## Mus musculus Nr2c2ap Nuclear receptor 2C2-associated protein

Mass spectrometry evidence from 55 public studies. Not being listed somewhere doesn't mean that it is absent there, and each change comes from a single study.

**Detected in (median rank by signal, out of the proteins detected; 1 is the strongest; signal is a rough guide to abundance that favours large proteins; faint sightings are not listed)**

- pluripotent stem cells [#2200 of 7000 (1 study)]
- pancreas [#2500 of 7900 (1 study)]
- Hepa 1-6 cells [#2300 of 6100 (2 studies, 470 to 4100)]
- mammary tumor cells [#1600 of 2700 (1 study)]
- C2C12 myotubes [#1900 of 3600 (1 study)]
- RAW264.7 cells [#2600 of 5700 (2 studies)]
- microglia [#3100 of 7800 (2 studies, 2900 to 3300)]
- immortalized bone marrow-derived macrophages [#2900 of 5700 (2 studies, 2500 to 3200)]
- spinal cord stem cell cultures [#3300 of 7700 (1 study)]
- hematopoietic progenitor cells [#3200 of 6600 (1 study)]
- BV-2 cells [#3800 of 8100 (1 study)]
- LM3 cells [#3300 of 5800 (1 study)]
- testis [#4300 of 9600 (2 studies, 3300 to 5400)]
- embryonic stem cells [#3800 of 7200 (5 studies, 2800 to 4400)]
- kidney [#4000 of 6800 (1 study)]
- CD8+ T cells [#4100 of 6900 (4 studies, 3700 to 4700)]
- cultured microglia [#4200 of 7000 (1 study)]
- IMG microglial cells [#4500 of 7700 (2 studies, 4000 to 5000)]
- CD4+ T cells [#4400 of 7400 (3 studies, 3300 to 5200)]
- primary myoblasts [#4000 of 6000 (1 study)]
- cytotoxic T cells [#4200 of 6600 (1 study)]
- T cells [#4500 of 7400 (1 study)]
- MutuDC cells [#4300 of 6400 (1 study)]
- colon [#5300 of 9400 (2 studies, 4500 to 6100)]
- embryonic fibroblasts [#4600 of 6900 (5 studies, 3200 to 5800)]
- thymus [#5000 of 8000 (1 study)]
- blood progenitor cells [#5100 of 8300 (1 study)]
- pancreatic cancer cells [#4700 of 7100 (1 study)]
- spermatocytes [#4800 of 7000 (1 study)]

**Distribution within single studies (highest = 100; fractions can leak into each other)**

- BV-2 cells 100, cultured microglia 61, microglia 29

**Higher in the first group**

- LPS + IL-4 stimulation vs naive, in primary B cells from mouse lymph nodes, activated in culture: 8x (n=3)
- LPS and IL-4 (24 h) vs naive, in CD19+ B cells sorted from lymph nodes of adult C57BL/6 mice: 1.6x (n=3)
- epiblast-like cells (48 h differentiation) vs naive embryonic stem cells, both wild type, in epiblast-like cells differentiated for 48 h from mouse J1 embryonic stem cells vs naive mouse J1 embryonic stem cells cultured in 2i/LIF: 3.2x (n=3)
- ischemia-reperfusion injury vs sham, both on control diet, in kidney of male mice: 1.6x (n=3)
- Psmb7 knockout vs ROSA control knockout, both stimulated with LPS, in RAW264.7-Dox-Cas9 mouse macrophage cells with Cas9 induced by doxycycline: 1.5x (n=3)

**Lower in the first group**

- serum/LIF steady state vs 2iL ground state, in mouse E14Tg2a embryonic stem cells: 2.8x (n=3)
- 2iL to serum/LIF for 1 day vs 2iL, in mouse E14Tg2a embryonic stem cells: 1.7x (n=3)
- 2iL to serum/LIF for 3 days vs 2iL, in mouse E14Tg2a embryonic stem cells: 2.1x (n=3)
- 2iL to serum/LIF for 7 days vs 2iL, in mouse E14Tg2a embryonic stem cells: 3.3x (n=3)
- CHIR99021 only (PD0325901 withdrawn) for 3 days vs 2iL, in mouse E14Tg2a embryonic stem cells: quantified only in 2iL control (n=3)
- medium from Atg7 knockout adipocytes vs medium from wild type adipocytes, both on high-fat diet, in medium conditioned for 24 h by gonadal white adipose tissue adipocytes from high-fat-diet-fed mice: 2x (n=4)
- zygotene vs leptotene spermatocytes, in sorted male germ cells from mouse testis: 3x (n=3)

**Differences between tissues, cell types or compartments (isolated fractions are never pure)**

- pDC vs cDC1, in Mus musculus: quantified only in pDC (n=4)

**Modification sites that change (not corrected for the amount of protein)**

- S22 phosphorylation (Q3TV70): pilocarpine-induced status epilepticus vs mock treatment, both 24 h after, diazepam given to both, in hippocampus of adult male C57BL/6N mice: 1.8x higher (n=4)
- S22 phosphorylation (Q3TV70): Fgfr2 lacking exon 18 overexpression vs GFP, in mouse NMuMG mammary epithelial cells stably expressing the indicated construct: 1.8x lower (n=4)
- S22 phosphorylation (Q3TV70): Fgfr2 lacking exon 18 vs full-length Fgfr2, in mouse NMuMG mammary epithelial cells stably expressing the indicated construct: 1.7x lower (n=4)